Title: GPALPP motifs-containing protein 1 (GPALPP1), Homo sapiens (entries 1 to 181 of 363)

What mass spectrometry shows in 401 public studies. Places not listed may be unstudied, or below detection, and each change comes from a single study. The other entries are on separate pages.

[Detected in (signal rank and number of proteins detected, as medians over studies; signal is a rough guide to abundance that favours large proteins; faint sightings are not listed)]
- prostate cancer organoids — rank 1100 of 7100 (1 study)
- chorionic villus — rank 340 of 680 (1 study)
- aortic smooth muscle cells — rank 1200 of 5300 (1 study)
- U1 cells (Homo sapiens with Human immunodeficiency virus 1) — rank 1400 of 6400 (1 study)
- Merkel cell carcinoma xenograft tumor (Homo sapiens with Mus musculus) — rank 2000 of 11000 (1 study)
- RC-K8 cells — rank 1800 of 7800 (1 study)
- blastocyst — rank 1600 of 5800 (1 study)
- KM12 cells — rank 1800 of 6700 (1 study)
- pericytes (Homo sapiens with Severe acute respiratory syndrome coronavirus 2) — rank 1900 of 6500 (1 study)
- colorectal cancer organoids — rank 1900 of 6300 (2 studies, 1700 to 2000)
- T cells — rank 1700 of 4900 (2 studies, 470 to 3000)
- SK-N-BE(2) cells — rank 2200 of 7600 (1 study)
- U937 cells — rank 1900 of 5800 (5 studies, 1700 to 3700)
- pericytes (Homo sapiens with Human immunodeficiency virus 1 with Severe acute respiratory syndrome coronavirus 2) — rank 2000 of 6500 (1 study)
- stem cell-derived islets — rank 1700 of 4700 (1 study)
- CD8+ T cells — rank 1400 of 2600 (1 study)
- mobilized peripheral blood CD34+ cells — rank 2500 of 8300 (1 study)
- Ramos cells — rank 2300 of 6600 (3 studies, 2200 to 4100)
- Flp-In T-REx 293 cells — rank 2600 of 8300 (1 study)
- JJN-3 cells — rank 2600 of 8400 (1 study)
- leukemic stem/progenitor cells — rank 2600 of 7800 (1 study)
- embryoid bodies — rank 2500 of 7200 (1 study)
- MOLT-4 cells — rank 2200 of 5600 (2 studies, 2000 to 2300)
- SUM159PT cells — rank 2400 of 6800 (2 studies, 2200 to 2700)
- SW1463 cells — rank 2800 of 8600 (1 study)
- Jurkat cells — rank 2500 of 6800 (11 studies, middle half 2100 to 3100)
- SW480 cells — rank 2600 of 7400 (6 studies, 2200 to 3700)
- CD34+ hematopoietic stem/progenitor cells — rank 2600 of 7000 (1 study)
- HLE-B3 cells — rank 2100 of 4600 (1 study)
- A375R cells — rank 2400 of 5600 (1 study)
- lymphoma cell lines — rank 3100 of 9100 (1 study)
- pancreas — rank 2400 of 5400 (2 studies, 2200 to 2500)
- mammary epithelial and breast cancer cell lines — rank 2100 of 4300 (1 study)
- T-ALL cells — rank 2800 of 7500 (1 study)
- soleus muscle — rank 2500 of 5800 (1 study)
- BT-549 cells — rank 2600 of 6100 (2 studies, 2500 to 2800)
- HEK293T cells — rank 2800 of 7000 (21 studies, middle half 2300 to 3300)
- pancreatic cancer cell lines — rank 2000 of 3500 (1 study)
- pericytes — rank 2700 of 6500 (1 study)
- CD4+ T cells — rank 3000 of 7700 (3 studies, 1500 to 3900)
- MKL-1 cells (Homo sapiens with Merkel cell polyomavirus) — rank 2100 of 3900 (1 study)
- MRC-5 cells — rank 2700 of 5900 (1 study)
- iPSC-derived neurons — rank 3000 of 7500 (2 studies, 2700 to 3300)
- EBC-1 cells — rank 2900 of 7100 (1 study)
- midbrain organoids — rank 2800 of 6300 (1 study)
- DLD-1 cells — rank 3400 of 9300 (2 studies, 3100 to 3700)
- neurons — rank 2700 of 5800 (1 study)
- NBL-S cells — rank 2200 of 3900 (1 study)
- pancreatic islets — rank 3000 of 6900 (1 study)
- double-positive cells — rank 2700 of 5800 (1 study)
- SW1990 cells — rank 3000 of 7000 (1 study)
- hematopoietic stem cells — rank 2100 of 3500 (1 study)
- HEK293 Flp-In cells — rank 3300 of 8400 (1 study)
- pancreatic neuroendocrine neoplasm — rank 3000 of 7000 (1 study)
- BT-474 cells — rank 3100 of 7300 (2 studies, 2200 to 4000)
- MRC-5 cells (Homo sapiens with Simian adenovirus Y25 with Severe acute respiratory syndrome coronavirus 2) — rank 2800 of 5900 (1 study)
- HAP1 cells — rank 3100 of 7100 (9 studies, middle half 2500 to 3500)
- bone marrow plasma cells — rank 2800 of 5900 (1 study)
- chronic lymphocytic leukemia cells — rank 2400 of 4000 (2 studies, 1800 to 2900)
- Ishikawa cells — rank 3100 of 6800 (1 study)
- OCI cells — rank 2000 of 2900 (1 study)
- CD4+CCR6+ T cells — rank 2600 of 5000 (1 study)
- AMO-1 cells — rank 2700 of 5300 (1 study)
- VL-17A cells — rank 2900 of 6100 (1 study)
- SNU-C5 cells (Homo sapiens with Escherichia coli) — rank 3600 of 9100 (1 study)
- AML blasts — rank 2900 of 5800 (2 studies, 2300 to 3400)
- foreskin fibroblasts — rank 3200 of 7200 (1 study)
- prostate cancer cells — rank 3700 of 9600 (1 study)
- A375 cells — rank 3400 of 8000 (5 studies, 1600 to 5400)
- HaCaT cells (Homo sapiens with Human alphaherpesvirus 1) — rank 2900 of 5800 (1 study)
- exocrine pancreas — rank 3100 of 6700 (1 study)
- PL-21 cells — rank 2900 of 5700 (1 study)
- K562 cells — rank 3300 of 7300 (11 studies, middle half 2600 to 4700)
- LX-2 cells — rank 3300 of 7300 (2 studies, 2100 to 4500)
- TIG-3 cells — rank 3200 of 6700 (1 study)
- CHME3 cells — rank 2400 of 3800 (1 study)
- HUVEC — rank 3600 of 8500 (3 studies, 3300 to 4000)
- colon organoids — rank 3400 of 7500 (1 study)
- MDA-MB-468 cells — rank 4100 of 11000 (1 study)
- 22Rv1 cells — rank 3100 of 6300 (4 studies, 2000 to 4400)
- HT-29 cells — rank 3600 of 8300 (4 studies, 2500 to 5100)
- SNU-C5 cells — rank 3500 of 8000 (1 study)
- SK-MEL-2 cells — rank 3200 of 6600 (1 study)
- MCF-7 cells — rank 3500 of 7800 (10 studies, middle half 3000 to 4000)
- MEL202 R625G-DEG cells — rank 3600 of 7900 (1 study)
- HMy2.C1R cells — rank 3500 of 7700 (1 study)
- LS180 cells — rank 4200 of 11000 (1 study)
- Flp-In 293 cells — rank 3500 of 7700 (1 study)
- colorectal tumor — rank 3600 of 8000 (2 studies, 2100 to 5200)
- NCI-H929 cells — rank 3700 of 8500 (1 study)
- neural stem cells — rank 3700 of 8400 (2 studies, 2900 to 4500)
- VCaP cells — rank 3200 of 6300 (2 studies, 2800 to 3600)
- transplanted colon organoids — rank 3300 of 6700 (1 study)
- WaGa cells (Homo sapiens with Merkel cell polyomavirus) — rank 2600 of 4000 (1 study)
- T-REx-293 cells — rank 3900 of 8900 (1 study)
- Caco-2 cells — rank 3400 of 6800 (3 studies, 3200 to 4700)
- THP-1 cells — rank 3200 of 6100 (7 studies, 1700 to 4100)
- ME-1 cells — rank 3100 of 5800 (1 study)
- SEM cells — rank 3700 of 8100 (1 study)
- neural progenitor cells — rank 3500 of 7300 (3 studies, 2400 to 3900)
- naive T cells — rank 3000 of 5400 (1 study)
- OVCAR-8 cells — rank 3400 of 6600 (1 study)
- TEX cells — rank 3400 of 6800 (1 study)
- Hs 578T cells — rank 3100 of 5500 (1 study)
- PeTa cells — rank 2500 of 3700 (1 study)
- peripheral blood mononuclear cells — rank 3200 of 5900 (3 studies, 3100 to 3200)
- mesenchymal stem cells — rank 3500 of 6900 (2 studies, 3000 to 3900)
- SK-MEL-147 cells — rank 3700 of 8000 (1 study)
- A431 cells — rank 3800 of 8000 (2 studies, 3200 to 4300)
- HEK293 cells — rank 3600 of 7100 (25 studies, middle half 2900 to 4400)
- cervical squamous cell carcinoma cells — rank 3400 of 6300 (1 study)
- colon cancer cells — rank 3300 of 6100 (1 study)
- NCI-H2030 cells — rank 3800 of 7900 (1 study)
- NALM-6 cells — rank 3800 of 8100 (1 study)
- mammary xenograft tumor (Homo sapiens with Mus musculus) — rank 3800 of 8100 (1 study)
- MFM223 and MDA-MB-231 cells — rank 3500 of 6900 (1 study)
- glioma stem cells — rank 3900 of 8500 (2 studies, 3300 to 4600)
- AsPC-1 cells — rank 3500 of 6700 (1 study)
- A2780 cells — rank 3700 of 7300 (3 studies, 3300 to 3800)
- memory T cells — rank 3200 of 5500 (1 study)
- iPSC-derived retinal pigment epithelium — rank 3700 of 7600 (1 study)
- A-498 cells — rank 3700 of 7400 (1 study)
- endothelial colony forming cells — rank 4000 of 8300 (1 study)
- NB4 cells — rank 3400 of 6000 (1 study)
- NCI-H1568 cells — rank 3700 of 7200 (1 study)
- KG-1a cells — rank 3400 of 6000 (1 study)
- JeKo-1 cells — rank 3300 of 5500 (1 study)
- 1BR3-hTERT cells — rank 3800 of 7400 (1 study)
- medulloblastoma — rank 3900 of 7700 (2 studies, 3700 to 4000)
- BeWo b30 cells — rank 2800 of 4000 (1 study)
- QBI-293 cells — rank 3700 of 7000 (1 study)
- KM12L4a cells — rank 3300 of 5600 (1 study)
- K029A cells — rank 3500 of 6300 (1 study)
- iPSC-derived neuronal cells — rank 3900 of 7600 (1 study)
- ML-2 cells — rank 3400 of 5800 (1 study)
- MDA-MB-231 cells — rank 3500 of 6400 (10 studies, middle half 3000 to 4100)
- AML cells — rank 3400 of 5800 (4 studies, 3100 to 4100)
- MIA PaCa-2 cells — rank 3600 of 6500 (6 studies, 2800 to 4500)
- cholangiocytes — rank 3800 of 7500 (1 study)
- liver — rank 3800 of 7000 (3 studies, 1500 to 4900)
- iPSC-derived neural cells — rank 4100 of 8300 (1 study)
- aortic endothelial cells — rank 4200 of 8600 (1 study)
- tumor — rank 3600 of 6200 (1 study)
- RS4;11 cells — rank 3400 of 5800 (1 study)
- medulloblastoma tumor — rank 4100 of 8300 (1 study)
- PLB-985 cells — rank 3500 of 5900 (1 study)
- cancer cell lines — rank 3800 of 6900 (2 studies, 3100 to 4400)
- GP2d cells — rank 3700 of 6700 (1 study)
- THP-1 macrophages — rank 3800 of 7100 (1 study)
- dermal fibroblasts — rank 3600 of 6200 (4 studies, 1800 to 4400)
- MV4-11 cells — rank 3800 of 7000 (4 studies, 2000 to 5100)
- HL-60 cells — rank 3500 of 5800 (2 studies, 3100 to 3900)
- MEG-01 cells — rank 3900 of 7300 (2 studies, 3900 to 4000)
- LPS141 cells — rank 4200 of 8200 (1 study)
- U-87 MG cells — rank 4100 of 7900 (2 studies, 3700 to 4600)
- HEL cells — rank 3400 of 5500 (1 study)
- KBM-7 cells — rank 4100 of 7500 (1 study)
- iPSC-derived myoblasts — rank 3500 of 5700 (1 study)
- BT-20 cells — rank 4200 of 8100 (1 study)
- MD55A3 cells — rank 4100 of 7700 (1 study)
- BLM cells — rank 4100 of 7700 (1 study)
- LP-1 cells — rank 4200 of 8100 (1 study)
- induced pluripotent stem cells — rank 4200 of 7900 (8 studies, middle half 3600 to 4800)
- H441 cells — rank 4100 of 7700 (2 studies, 3700 to 4500)
- choroid plexus organoids — rank 3700 of 6300 (1 study)
- RKO cells — rank 4000 of 7100 (2 studies, 3600 to 4400)
- AC16 cells — rank 3800 of 6500 (2 studies)
- SH-SY5Y cells — rank 4100 of 7500 (11 studies, middle half 3200 to 4500)
- PSN1 cells — rank 4500 of 8900 (1 study)
- colon — rank 3300 of 4800 (1 study)
- HPAC cells — rank 3700 of 6100 (1 study)
- A549-ACE2 cells (Homo sapiens with Severe acute respiratory syndrome coronavirus 2) — rank 3800 of 6300 (1 study)
- fibroblasts (Homo sapiens with Human betaherpesvirus 5) — rank 3900 of 6900 (1 study)
- BJ-5ta cells — rank 3800 of 6400 (1 study)
- ARPE-19 cells — rank 4300 of 8300 (1 study)
- SW620 cells — rank 3900 of 6800 (3 studies, 3400 to 4200)
- EOL-1 cells — rank 3700 of 5900 (1 study)
- MAST109 cells — rank 4500 of 8700 (1 study)
- THP-1 macrophages (Homo sapiens with Vaccinia virus) — rank 4100 of 7200 (1 study)
- SIG-M5 cells — rank 3700 of 5800 (1 study)
- iPSC-derived midbrain progenitor cells — rank 3900 of 6700 (1 study)